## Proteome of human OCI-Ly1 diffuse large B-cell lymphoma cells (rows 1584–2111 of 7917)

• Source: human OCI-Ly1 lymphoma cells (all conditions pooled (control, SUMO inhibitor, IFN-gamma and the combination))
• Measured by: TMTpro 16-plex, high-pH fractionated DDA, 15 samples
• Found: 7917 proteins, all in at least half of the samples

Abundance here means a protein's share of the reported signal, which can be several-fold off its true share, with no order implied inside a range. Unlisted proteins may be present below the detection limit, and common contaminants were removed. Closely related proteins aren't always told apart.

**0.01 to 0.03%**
gene	protein
ABCD3	ATP-binding cassette sub-family D member 3
ACAA1	3-ketoacyl-CoA thiolase, peroxisomal
ACAT2	Acetyl-CoA acetyltransferase, cytosolic
ACOT7	Cytosolic acyl coenzyme A thioester hydrolase
ACSF3	Malonate--CoA ligase ACSF3, mitochondrial
ADAM10	Disintegrin and metalloproteinase domain-containing protein 10
ADRM1	Proteasomal ubiquitin receptor ADRM1
AFDN	Afadin
AHCYL2	Adenosylhomocysteinase 3
AIP	AH receptor-interacting protein
AKAP17A	A-kinase anchor protein 17A
AKAP8L	A-kinase anchor protein 8-like
AKT2	RAC-beta serine/threonine-protein kinase
ALDH3A2	Aldehyde dehydrogenase family 3 member A2
ANAPC5	Anaphase-promoting complex subunit 5
ANKLE2	Ankyrin repeat and LEM domain-containing protein 2
APEX1	DNA repair nuclease/redox regulator APEX1
APLP2	Amyloid beta precursor like protein 2
APOL2	Apolipoprotein L2
ARF1/ARF3	ADP-ribosylation factor 1
ARF4	ADP-ribosylation factor 4
ARFGAP2	ADP-ribosylation factor GTPase-activating protein 2
ARID2	AT-rich interactive domain-containing protein 2
ARID4A	AT-rich interactive domain-containing protein 4A
ARMC8	Armadillo repeat-containing protein 8
ATF7IP	Activating transcription factor 7-interacting protein 1
ATG4B	Cysteine protease ATG4B
ATG7	Ubiquitin-like modifier-activating enzyme ATG7
ATP5PB	ATP synthase peripheral stalk subunit b, mitochondrial
ATP6V1B2	V-type proton ATPase subunit B, brain isoform
ATP6V1E1	V-type proton ATPase subunit E 1
ATP6V1H	V-type proton ATPase subunit H
BANF1	Barrier-to-autointegration factor
BAX	Apoptosis regulator BAX
BCAP31	B-cell receptor-associated protein 31
BCAS2	Pre-mRNA-splicing factor SPF27
BLM	RecQ-like DNA helicase BLM
BRCA1	Breast cancer type 1 susceptibility protein
BRD1	Bromodomain-containing protein 1
BTF3L4	Transcription factor BTF3 homolog 4
BYSL	Bystin
C9orf78	Splicing factor C9orf78
CAB39L	Calcium-binding protein 39-like
CABIN1	Calcineurin-binding protein cabin-1
CAMK4	Calcium/calmodulin-dependent protein kinase type IV
CAPZA2	F-actin-capping protein subunit alpha-2
CARS2	Probable cysteine--tRNA ligase, mitochondrial
CBS	Cystathionine beta-synthase
CCDC12	Coiled-coil domain-containing protein 12
CCDC22	Coiled-coil domain-containing protein 22
CCDC86	Coiled-coil domain-containing protein 86
CCM2	Cerebral cavernous malformations 2 protein
CCNB1	G2/mitotic-specific cyclin-B1
CD47	Leukocyte surface antigen CD47
CDC16	Cell division cycle protein 16 homolog
CDC42	Cell division control protein 42 homolog
CDK2	Cyclin-dependent kinase 2
CDK4	Cyclin-dependent kinase 4
CEP131	Centrosomal protein of 131 kDa
CEP135	Centrosomal protein of 135 kDa
CEP290	Centrosomal protein of 290 kDa
CEP350	Centrosome-associated protein 350
CHAF1A	Chromatin assembly factor 1 subunit A
CHAF1B	Chromatin assembly factor 1 subunit B
CHD1	Chromodomain-helicase-DNA-binding protein 1
CHMP2A	Charged multivesicular body protein 2a
CKAP2L	Cytoskeleton-associated protein 2-like
CKAP4	Cytoskeleton-associated protein 4
CLASP2	CLIP-associating protein 2
CLPP	ATP-dependent Clp protease proteolytic subunit, mitochondrial
CLSTN1	Calsyntenin-1
CLTB	Clathrin light chain B
CMAS	N-acylneuraminate cytidylyltransferase
CNOT10	CCR4-NOT transcription complex subunit 10
CNOT3	CCR4-NOT transcription complex subunit 3
COMMD9	COMM domain-containing protein 9
COPS5	COP9 signalosome complex subunit 5
COTL1	Coactosin-like protein
CPNE1	Copine-1
CPT1A	Carnitine O-palmitoyltransferase 1, liver isoform
CSTB	Cystatin-B
CTCF	Transcriptional repressor CTCF
CTDP1	RNA polymerase II subunit A C-terminal domain phosphatase
CTPS2	CTP synthase 2
CTSD	Cathepsin D
CWF19L1	CWF19-like protein 1
CWF19L2	CWF19-like protein 2
CXXC1	CXXC-type zinc finger protein 1
CYB5R3	NADH-cytochrome b5 reductase 3
CYC1	Cytochrome c1, heme protein, mitochondrial
CZIB	CXXC motif containing zinc binding protein
DAP3	Small ribosomal subunit protein mS29
DARS2	Aspartate--tRNA ligase, mitochondrial
DAZAP1	DAZ-associated protein 1
DBT	Lipoamide acyltransferase component of branched-chain alpha-keto acid dehydrogenase complex, mitochondrial
DCK	Deoxycytidine kinase
DCUN1D1	DCN1-like protein 1
DDX20	Probable ATP-dependent RNA helicase DDX20
DDX31	ATP-dependent DNA helicase DDX31
DDX39A	ATP-dependent RNA helicase DDX39A
DDX47	Probable ATP-dependent RNA helicase DDX47
DDX51	ATP-dependent RNA helicase DDX51
DDX60	Probable ATP-dependent RNA helicase DDX60
DHX34	Probable ATP-dependent RNA helicase DHX34
DIAPH2	Protein diaphanous homolog 2
DIS3L2	DIS3-like exonuclease 2
DLG1	Disks large homolog 1
DNAJA2	DnaJ homolog subfamily A member 2
DNAJB11	DnaJ homolog subfamily B member 11
DNAJC11	DnaJ homolog subfamily C member 11
DNAJC21	DnaJ homolog subfamily C member 21
DNAJC3	DnaJ homolog subfamily C member 3
DNMBP	Dynamin-binding protein
DNPEP	Aspartyl aminopeptidase
DPF2	Zinc finger protein ubi-d4
DUS3L	tRNA-dihydrouridine(47) synthase [NAD(P)(+)]-like
EBNA1BP2	Probable rRNA-processing protein EBP2
ECE1	Endothelin-converting enzyme 1
ECHDC1	Ethylmalonyl-CoA decarboxylase
EDC3	Enhancer of mRNA-decapping protein 3
EDF1	Endothelial differentiation-related factor 1
EED	Polycomb protein EED
EEF1E1	Eukaryotic translation elongation factor 1 epsilon-1
EHMT2	Histone-lysine N-methyltransferase EHMT2
EIF2B2	Translation initiation factor eIF2B subunit beta
EIF2D	Eukaryotic translation initiation factor 2D
EIF4A2	Eukaryotic initiation factor 4A-II
EIF4B	Eukaryotic translation initiation factor 4B
EIF4E	Eukaryotic translation initiation factor 4E
ELOC	Elongin-C
EMC1	ER membrane protein complex subunit 1
EML4	Echinoderm microtubule-associated protein-like 4
ERCC5	DNA excision repair protein ERCC-5
ERCC6L	DNA excision repair protein ERCC-6-like
ERP44	Endoplasmic reticulum resident protein 44
ESF1	ESF1 homolog
EVL	Ena/VASP-like protein
EWSR1	RNA-binding protein EWS
EXOC1	Exocyst complex component 1
EXOC8	Exocyst complex component 8
EXOSC7	Exosome complex component RRP42
FAHD2A/FAHD2B	Oxaloacetate tautomerase FAHD2A, mitochondrial
FAM111B	Serine protease FAM111B
FAM114A2	Protein FAM114A2
FAM136A	Protein FAM136A
FAM50A	Protein FAM50A
FAM91A1	Protein FAM91A1
FAM98B	Protein FAM98B
FCRLA	Fc receptor-like A
FDFT1	Squalene synthase
FECH	Ferrochelatase, mitochondrial
FGD4	FYVE, RhoGEF and PH domain-containing protein 4
FHOD1	FH1/FH2 domain-containing protein 1
FLOT2	Flotillin-2
FNBP1	Formin-binding protein 1
FNBP4	Formin-binding protein 4
FNDC3A	Fibronectin type-III domain-containing protein 3A
FRG1	Protein FRG1
G3BP2	Ras GTPase-activating protein-binding protein 2
GAK	Cyclin-G-associated kinase
GCC1	GRIP and coiled-coil domain-containing protein 1
GEMIN4	Gem-associated protein 4
GET4	Golgi to ER traffic protein 4 homolog
GK/GK3	Glycerol kinase
GM2A	Ganglioside GM2 activator
GMIP	GEM-interacting protein
GNAS	Guanine nucleotide-binding protein G(s) subunit alpha isoforms short
GNB1	Guanine nucleotide-binding protein G(I)/G(S)/G(T) subunit beta-1
GOLGA5	Golgin subfamily A member 5
GOT1	Aspartate aminotransferase, cytoplasmic
GPATCH11	G patch domain-containing protein 11
GPATCH4	G patch domain-containing protein 4
GPCPD1	Glycerophosphocholine phosphodiesterase GPCPD1
GPD1L	Glycerol-3-phosphate dehydrogenase 1-like protein
GPX1	Glutathione peroxidase 1
GRB2	Growth factor receptor-bound protein 2
GRWD1	Glutamate-rich WD repeat-containing protein 1
GSR	Glutathione reductase, mitochondrial
GTF2E2	Transcription initiation factor IIE subunit beta
GTF2F2	General transcription factor IIF subunit 2
GTPBP10	GTP-binding protein 10
GYG1	Glycogenin-1
GYS1	Glycogen [starch] synthase, muscle
H0YHG0	DnaJ homolog subfamily C member 14
HAT1	Histone acetyltransferase type B catalytic subunit
HDGFL2	Hepatoma-derived growth factor-related protein 2
HDHD5	Haloacid dehalogenase-like hydrolase domain-containing 5
HECTD3	E3 ubiquitin-protein ligase HECTD3
HERC1	Probable E3 ubiquitin-protein ligase HERC1
HLA-A	HLA class I histocompatibility antigen, A alpha chain
HM13	Signal peptide peptidase
HMGB3	High mobility group protein B3
HMGCR	3-hydroxy-3-methylglutaryl-coenzyme A reductase
HNRNPH3	Heterogeneous nuclear ribonucleoprotein H3
HOOK3	Protein Hook homolog 3
HSD17B12	Very-long-chain 3-oxoacyl-CoA reductase
HSPB1	Heat shock protein beta-1
IDI1	Isopentenyl-diphosphate Delta-isomerase 1
IFIT3	Interferon-induced protein with tetratricopeptide repeats 3
ILK	Scaffold protein ILK
ILKAP	Integrin-linked kinase-associated serine/threonine phosphatase 2C
INCENP	Inner centromere protein
INPP5B	Type II inositol 1,4,5-trisphosphate 5-phosphatase
INPPL1	Phosphatidylinositol 3,4,5-trisphosphate 5-phosphatase 2
INTS2	Integrator complex subunit 2
INTS4	Integrator complex subunit 4
INTS6	Integrator complex subunit 6
INTS7	Integrator complex subunit 7
IRAK4	Interleukin-1 receptor-associated kinase 4
IRF2BP1	Interferon regulatory factor 2-binding protein 1
IRF8	Interferon regulatory factor 8
ISG15	Ubiquitin-like protein ISG15
ITPA	Inosine triphosphate pyrophosphatase
ITPR3	Inositol 1,4,5-trisphosphate-gated calcium channel ITPR3
JPT2	Jupiter microtubule associated homolog 2
KDM2A	Lysine-specific demethylase 2A
KDM3A	Lysine-specific demethylase 3A
KDM5C	Lysine-specific demethylase 5C
KIAA1143	Uncharacterized protein KIAA1143
KIF20B	Kinesin-like protein KIF20B
KIN	DNA/RNA-binding protein KIN17
KRI1	Protein KRI1 homolog
KYAT3	Kynurenine--oxoglutarate transaminase 3
LAMP1	Lysosome-associated membrane glycoprotein 1
LARP4B	La-related protein 4B
LBR	Delta(14)-sterol reductase LBR
LCK	Tyrosine-protein kinase Lck
LMAN2	Vesicular integral-membrane protein VIP36
LSM4	U6 snRNA-associated Sm-like protein LSm4
LTBP1	Latent-transforming growth factor beta-binding protein 1
LYAR	Cell growth-regulating nucleolar protein
LYPLA1	Acyl-protein thioesterase 1
MAGED2	Melanoma-associated antigen D2
MALT1	Mucosa-associated lymphoid tissue lymphoma translocation protein 1
MAP1S	Microtubule-associated protein 1S
MAP4K1	Mitogen-activated protein kinase kinase kinase kinase 1
MAP7D3	MAP7 domain-containing protein 3
MARK2	Serine/threonine-protein kinase MARK2
MCCC1	Methylcrotonoyl-CoA carboxylase subunit alpha, mitochondrial
MCCC2	Methylcrotonoyl-CoA carboxylase beta chain, mitochondrial
MED23	Mediator of RNA polymerase II transcription subunit 23
METAP2	Methionine aminopeptidase 2
MKLN1	Muskelin
MLEC	Malectin
MOGS	Mannosyl-oligosaccharide glucosidase
MON2	Protein MON2 homolog
MORF4L1	Mortality factor 4-like protein 1
MROH1	Maestro heat-like repeat-containing protein family member 1
MRPL11	Large ribosomal subunit protein uL11m
MRPL15	Large ribosomal subunit protein uL15m
MRPL19	Large ribosomal subunit protein bL19m
MRPL37	Large ribosomal subunit protein mL37
MRPL45	Large ribosomal subunit protein mL45
MRPS31	Small ribosomal subunit protein mS31
MSI2	RNA-binding protein Musashi homolog 2
MTDH	Protein LYRIC
MTHFD2	Bifunctional methylenetetrahydrofolate dehydrogenase/cyclohydrolase, mitochondrial
MTPAP	Poly(A) RNA polymerase, mitochondrial
MTR	Methionine synthase
MYCBP	c-Myc-binding protein
MYO1G	Unconventional myosin-Ig
MYO5A	Unconventional myosin-Va
NAA10	N-alpha-acetyltransferase 10
NAA16	N-alpha-acetyltransferase 16, NatA auxiliary subunit
NAA50	N-alpha-acetyltransferase 50
NACA	Nascent polypeptide-associated complex subunit alpha, muscle-specific form
NAE1	NEDD8-activating enzyme E1 regulatory subunit
NBN	Nibrin
NCK1	SH2/SH3 adapter protein NCK1
NCOA3	Nuclear receptor coactivator 3
NCOA5	Nuclear receptor coactivator 5
NCOR2	Nuclear receptor corepressor 2
NDUFA10	NADH dehydrogenase [ubiquinone] 1 alpha subcomplex subunit 10, mitochondrial
NDUFS8	NADH dehydrogenase [ubiquinone] iron-sulfur protein 8, mitochondrial
NFRKB	Nuclear factor related to kappa-B-binding protein
NFX1	Transcriptional repressor NF-X1
NFXL1	NF-X1-type zinc finger protein NFXL1
NIF3L1	NIF3-like protein 1
NIN	Ninein
NOA1	Nitric oxide-associated protein 1
NOL10	Nucleolar protein 10
NOM1	Nucleolar MIF4G domain-containing protein 1
NOP9	Nucleolar protein 9
NOTCH2	Neurogenic locus notch homolog protein 2
NSD2	Histone-lysine N-methyltransferase NSD2
NSD3	Histone-lysine N-methyltransferase NSD3
NUCB1	Nucleobindin-1
NUCB2	Nucleobindin-2
NUDCD3	NudC domain-containing protein 3
NUDT5	ADP-sugar pyrophosphatase
NUP85	Nuclear pore complex protein Nup85
NUSAP1	Nucleolar and spindle-associated protein 1
OAT	Ornithine aminotransferase, mitochondrial
ORC3	Origin recognition complex subunit 3
OS9	Protein OS-9
OSBPL8	Oxysterol-binding protein-related protein 8
OTUB1	Ubiquitin thioesterase OTUB1
OXSR1	Serine/threonine-protein kinase OSR1
PABPN1/BCL2L2	Polyadenylate-binding protein 2
PACSIN2	Protein kinase C and casein kinase substrate in neurons protein 2
PALS2	Protein PALS2
PANK4	4'-phosphopantetheine phosphatase
PAPSS1	Bifunctional 3'-phosphoadenosine 5'-phosphosulfate synthase 1
PARVB	Beta-parvin
PAXBP1	PAX3- and PAX7-binding protein 1
PCID2	PCI domain-containing protein 2
PCYT1A	Choline-phosphate cytidylyltransferase A
PDAP1	28 kDa heat- and acid-stable phosphoprotein
PDCD4	Programmed cell death protein 4
PDE4DIP	Myomegalin
PDHA1	Pyruvate dehydrogenase E1 component subunit alpha, somatic form, mitochondrial
PELP1	Proline-, glutamic acid- and leucine-rich protein 1
PFDN5	Prefoldin subunit 5
PFDN6	Prefoldin subunit 6
PGAM5	Serine/threonine-protein phosphatase PGAM5, mitochondrial
PGP	Glycerol-3-phosphate phosphatase
PIK3C2B	Phosphatidylinositol 4-phosphate 3-kinase C2 domain-containing subunit beta
PIK3CD	Phosphatidylinositol 4,5-bisphosphate 3-kinase catalytic subunit delta isoform
PIK3CG	Phosphatidylinositol 4,5-bisphosphate 3-kinase catalytic subunit gamma isoform
PIK3R1	Phosphatidylinositol 3-kinase regulatory subunit alpha
PIKFYVE	1-phosphatidylinositol 3-phosphate 5-kinase
PIN4	Peptidyl-prolyl cis-trans isomerase NIMA-interacting 4
PLRG1	Pleiotropic regulator 1
PMS2	Mismatch repair endonuclease PMS2
PNKP	Bifunctional polynucleotide phosphatase/kinase
POGZ	Pogo transposable element with ZNF domain
POLD3	DNA polymerase delta subunit 3
POLDIP3	Polymerase delta-interacting protein 3
POLR1E	DNA-directed RNA polymerase I subunit RPA49
POLR3B	DNA-directed RNA polymerase III subunit RPC2
POLRMT	DNA-directed RNA polymerase, mitochondrial
POP1	Ribonucleases P/MRP protein subunit POP1
POR	NADPH--cytochrome P450 reductase
PPIH	Peptidyl-prolyl cis-trans isomerase H
PPIL4	Peptidyl-prolyl cis-trans isomerase-like 4
PPIP5K2	Inositol hexakisphosphate and diphosphoinositol-pentakisphosphate kinase 2
PPM1A	Protein phosphatase 1A
PPP1R8	Nuclear inhibitor of protein phosphatase 1
PPP2R5A	Serine/threonine-protein phosphatase 2A 56 kDa regulatory subunit alpha isoform
PPP3R1	Calcineurin subunit B type 1
PPP4R2	Serine/threonine-protein phosphatase 4 regulatory subunit 2
PPP6R2	Serine/threonine-protein phosphatase 6 regulatory subunit 2
PRC1	Protein regulator of cytokinesis 1
PRDM2	PR domain zinc finger protein 2
PRIM1	DNA primase small subunit
PRIM2	DNA primase large subunit
PRKAR2A	cAMP-dependent protein kinase type II-alpha regulatory subunit
PRKCA	Protein kinase C alpha type
PRPF31	U4/U6 small nuclear ribonucleoprotein Prp31
PRPF39	Pre-mRNA-processing factor 39
PRPSAP1	Phosphoribosyl pyrophosphate synthase-associated protein 1
PSMA1	Proteasome subunit alpha type-1
PSMA3	Proteasome subunit alpha type-3
PSMB3	Proteasome subunit beta type-3
PSMD14	26S proteasome non-ATPase regulatory subunit 14
PSMD4	26S proteasome non-ATPase regulatory subunit 4
PSMG2	Proteasome assembly chaperone 2
PTGES2	Prostaglandin E synthase 2
PTK2	Focal adhesion kinase 1
PTPN2	Tyrosine-protein phosphatase non-receptor type 2
RAB11FIP1	Rab11 family-interacting protein 1
RAB18	Ras-related protein Rab-18
RAB35	Ras-related protein Rab-35
RAB5C	Ras-related protein Rab-5C
RAB6A	Ras-related protein Rab-6A
RAB8A	Ras-related protein Rab-8A
RABGEF1	Rab5 GDP/GTP exchange factor
RABGGTA	Geranylgeranyl transferase type-2 subunit alpha
RACGAP1	Rac GTPase-activating protein 1
RALA	Ras-related protein Ral-A
RAPGEF1	Rap guanine nucleotide exchange factor 1
RAPGEF6	Rap guanine nucleotide exchange factor 6
RASA1	Ras GTPase-activating protein 1
RASA2	Ras GTPase-activating protein 2
RAVER1	Ribonucleoprotein PTB-binding 1
RBM19	Probable RNA-binding protein 19
RBM22	Pre-mRNA-splicing factor RBM22
RBM33	RNA-binding protein 33
RBM34	RNA-binding protein 34
RBM4B	RNA-binding protein 4B
RCOR1	REST corepressor 1
RECQL5	ATP-dependent DNA helicase Q5
REEP5	Receptor expression-enhancing protein 5
REXO2	Oligoribonuclease, mitochondrial
RFC2	Replication factor C subunit 2
RFC3	Replication factor C subunit 3
RFC4	Replication factor C subunit 4
RIPK1	Receptor-interacting serine/threonine-protein kinase 1
RNASEH2A	Ribonuclease H2 subunit A
RNASEH2B	Ribonuclease H2 subunit B
RNF114	E3 ubiquitin-protein ligase RNF114
RPA2	Replication protein A 32 kDa subunit
RPF2	Ribosome production factor 2 homolog
RPL21	Large ribosomal subunit protein eL21
RPL28	Large ribosomal subunit protein eL28
RPL35A	Large ribosomal subunit protein eL33
RPL8	Large ribosomal subunit protein uL2
RPRD2	Regulation of nuclear pre-mRNA domain-containing protein 2
RPS13	Small ribosomal subunit protein uS15
RPS17	Small ribosomal subunit protein eS17
RPS24	Small ribosomal subunit protein eS24
RPS25	Small ribosomal subunit protein eS25
RPS6KA3	Ribosomal protein S6 kinase alpha-3
RPTOR	Regulatory-associated protein of mTOR
RREB1	Ras-responsive element-binding protein 1
RRM2B	Ribonucleoside-diphosphate reductase subunit M2 B
RTCA	RNA 3'-terminal phosphate cyclase
SAMM50	Sorting and assembly machinery component 50 homolog
SAR1A	Small COPII coat GTPase SAR1A
SASS6	Spindle assembly abnormal protein 6 homolog
SDE2	Splicing regulator SDE2
SDHB	Succinate dehydrogenase [ubiquinone] iron-sulfur subunit, mitochondrial
SEC23A	Protein transport protein Sec23A
SETDB1	Histone-lysine N-methyltransferase SETDB1
SGTA	Small glutamine-rich tetratricopeptide repeat-containing protein alpha
SH3BGRL	Adapter SH3BGRL
SH3GLB2	Endophilin-B2
SIK3	Serine/threonine-protein kinase SIK3
SLC25A1	Tricarboxylate transport protein, mitochondrial
SLFN5	Schlafen family member 5
SMARCA2	SWI/SNF-related matrix-associated actin-dependent regulator of chromatin subfamily A member 2
SMARCD1	SWI/SNF-related matrix-associated actin-dependent regulator of chromatin subfamily D member 1
SMARCE1	SWI/SNF-related matrix-associated actin-dependent regulator of chromatin subfamily E member 1
SNAP23	Synaptosomal-associated protein 23
SNAP29	Synaptosomal-associated protein 29
SNRNP70	U1 small nuclear ribonucleoprotein 70 kDa
SNRPA1	U2 small nuclear ribonucleoprotein A'
SNRPF	Small nuclear ribonucleoprotein F
SNX6	Sorting nexin-6
SOS1	Son of sevenless homolog 1
SPTLC2	Serine palmitoyltransferase 2
SREK1	Splicing regulatory glutamine/lysine-rich protein 1
SRGAP2	SLIT-ROBO Rho GTPase-activating protein 2
SRP9	Signal recognition particle 9 kDa protein
SRPK1	SRSF protein kinase 1
SRPRB	Signal recognition particle receptor subunit beta
SRRM1	Serine/arginine repetitive matrix protein 1
SRSF10	Serine/arginine-rich splicing factor 10
SRSF2	Serine/arginine-rich splicing factor 2
SRSF4	Serine/arginine-rich splicing factor 4
SRSF6	Serine/arginine-rich splicing factor 6
SRSF9	Serine/arginine-rich splicing factor 9
SSBP1	Single-stranded DNA-binding protein, mitochondrial
ST6GAL1	Beta-galactoside alpha-2,6-sialyltransferase 1
STAG1	Cohesin subunit SA-1
STAM	Signal transducing adapter molecule 1
STK38	Serine/threonine-protein kinase 38
STMN1	Stathmin
STOML2	Stomatin-like protein 2, mitochondrial
STT3B	Dolichyl-diphosphooligosaccharide--protein glycosyltransferase subunit STT3B
STUB1	E3 ubiquitin-protein ligase CHIP
SUB1	Activated RNA polymerase II transcriptional coactivator p15
SUZ12	Polycomb protein SUZ12
TACC1	Transforming acidic coiled-coil-containing protein 1
TAF2	Transcription initiation factor TFIID subunit 2
TAOK1	Serine/threonine-protein kinase TAO1
TAP2	Antigen peptide transporter 2
TBC1D13	TBC1 domain family member 13
TBC1D4	TBC1 domain family member 4
TBCD	Tubulin-specific chaperone D
TBL1XR1	F-box-like/WD repeat-containing protein TBL1XR1
THADA	tRNA (32-2'-O)-methyltransferase regulator THADA
THRAP3	Thyroid hormone receptor-associated protein 3
THUMPD3	tRNA (guanine(6)-N(2))-methyltransferase THUMP3
TIAL1	Nucleolysin TIAR
TIMM13	Mitochondrial import inner membrane translocase subunit Tim13
TIMM50	Mitochondrial import inner membrane translocase subunit TIM50
TJP2	Tight junction protein 2
TK1	Thymidine kinase, cytosolic
TLE3	Transducin-like enhancer protein 3
TMT1A	Thiol S-methyltransferase TMT1A
TNIP1	TNFAIP3-interacting protein 1
TNKS1BP1	182 kDa tankyrase-1-binding protein
TNS3	Tensin-3
TOX4	TOX high mobility group box family member 4
TRAF2	TNF receptor-associated factor 2
TRAPPC9	Trafficking protein particle complex subunit 9
TRIM24	Transcription intermediary factor 1-alpha
TRIM26	Tripartite motif-containing protein 26
TRIP4	Activating signal cointegrator 1
TRNT1	CCA tRNA nucleotidyltransferase 1, mitochondrial
TSFM	Elongation factor Ts, mitochondrial
TSN	Translin
TSNAX	Translin-associated protein X
TWF2	Twinfilin-2
U2AF1	Splicing factor U2AF 35 kDa subunit
UBE2H	Ubiquitin-conjugating enzyme E2 H
UBE2K	Ubiquitin-conjugating enzyme E2 K
UBE2V1	Ubiquitin-conjugating enzyme E2 variant 1
UBE2Z	Ubiquitin-conjugating enzyme E2 Z
UBLCP1	Ubiquitin-like domain-containing CTD phosphatase 1
UBR2	E3 ubiquitin-protein ligase UBR2
UBR7	Putative E3 ubiquitin-protein ligase UBR7
UBXN7	UBX domain-containing protein 7
UGDH	UDP-glucose 6-dehydrogenase
UMPS	Uridine 5'-monophosphate synthase
UQCRFS1/UQCRFS1P1	Cytochrome b-c1 complex subunit Rieske, mitochondrial
USP36	Ubiquitin carboxyl-terminal hydrolase 36
USP8	Ubiquitin carboxyl-terminal hydrolase 8
UTP15	U3 small nucleolar RNA-associated protein 15 homolog
UTP18	U3 small nucleolar RNA-associated protein 18 homolog
UTP25	U3 small nucleolar RNA-associated protein 25 homolog
VAPB	Vesicle-associated membrane protein-associated protein B/C
VASP	Vasodilator-stimulated phosphoprotein
VKORC1L1	vitamin-K-epoxide reductase (warfarin-sensitive)
VPS18	Vacuolar protein sorting-associated protein 18 homolog
VPS33A	Vacuolar protein sorting-associated protein 33A
VPS35L	VPS35 endosomal protein-sorting factor-like
VPS36	Vacuolar protein-sorting-associated protein 36
VPS39	Vam6/Vps39-like protein
VPS4A	Vacuolar protein sorting-associated protein 4A
VPS50	Syndetin
VPS51	Vacuolar protein sorting-associated protein 51 homolog
WASHC4	WASH complex subunit 4
WDR3	WD repeat-containing protein 3
WDR44	WD repeat-containing protein 44
WDR46	WD repeat-containing protein 46
WDR62	WD repeat-containing protein 62
WDR75	WD repeat-containing protein 75
WTAP	Pre-mRNA-splicing regulator WTAP
YBX1	Y-box-binding protein 1
YTHDF3	YTH domain-containing family protein 3
ZC3H14	Zinc finger CCCH domain-containing protein 14
ZCCHC8	Zinc finger CCHC domain-containing protein 8
ZMYM2	Zinc finger MYM-type protein 2
ZNF207	BUB3-interacting and GLEBS motif-containing protein ZNF207
ZNFX1	NFX1-type zinc finger-containing protein 1
ZNHIT6	Box C/D snoRNA protein 1